## Angel1 – Protein angel homolog 1 in Mus musculus

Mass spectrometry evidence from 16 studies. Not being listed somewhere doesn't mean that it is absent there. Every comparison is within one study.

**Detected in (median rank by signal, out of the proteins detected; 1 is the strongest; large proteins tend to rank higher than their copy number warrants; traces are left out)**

  round spermatids; no. 2200 of 6100 (2 studies, 1600 to 2900)
  mini-oocytes; no. 2400 of 6000 (1 study)
  full-grown oocytes; no. 1900 of 3800 (2 studies, 1700 to 2200)
  testis; no. 2200 of 4800 (6 studies, 1800 to 2500)
  pancreatic islets; no. 5900 of 8500 (2 studies, 5900 to 6000)

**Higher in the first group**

  postnatal day 5 vs day 2, in oocytes isolated from mouse ovaries: 1.6x (n=6)
  round spermatids vs late diplotene spermatocytes, in sorted male germ cells from mouse testis: 2x (n=3)
  zygotene vs leptotene spermatocytes, in sorted male germ cells from mouse testis: quantified only in Zygotene (n=3)

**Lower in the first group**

  anti-THSD7A IgG vs control IgG, in wild-type mice, in isolated glomeruli of mice: 2.1x (n=7)
  Tmed6 knockdown vs control, in mouse MIN6 pancreatic beta-cells: 1.6x (n=4)
  4F mini-oocytes (day 21) vs in vivo fully grown oocytes, in oocyte-like cells (mini-oocytes) induced in culture from mouse embryonic stem cells vs fully grown oocytes collected from ovaries of mice: 1.6x (n=3)
  postnatal day 15 vs day 10, in oocytes isolated from mouse ovaries: 5.7x (n=6)
  human aromatase overexpression (AROM+) vs wild type, in testis of 11-month-old male mice: 2x (n=3)
  Mov10l1 conditional knockout vs littermate control, in testes of adult mice: 2.5x (n=5)
  NHWD870 (4 mg/kg, 3 weeks) vs untreated, in testis of six-week-old male C57 mice: 1.8x (n=3)